== Ugt35B1 UDP-glucuronosyltransferase, Drosophila melanogaster ==

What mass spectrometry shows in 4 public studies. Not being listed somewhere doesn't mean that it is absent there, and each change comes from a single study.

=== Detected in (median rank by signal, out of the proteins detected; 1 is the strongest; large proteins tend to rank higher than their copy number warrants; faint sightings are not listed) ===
head: rank 710 of 5100 (2 studies, 280 to 1100)

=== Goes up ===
dissected guts of adult male Drosophila melanogaster | P. entomophila infection (6 h) vs uninfected | 2.2-fold (n=5)
dissected guts of adult male Drosophila melanogaster | P. entomophila infection (16 h) vs uninfected | 1.7-fold (n=5)
dissected guts of adult female Drosophila melanogaster | P. entomophila infection (16 h) vs uninfected | 2.9-fold (n=5)

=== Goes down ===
indirect flight muscles of adult Drosophila melanogaster | salm knockdown vs wild type | 1.9-fold (n=2)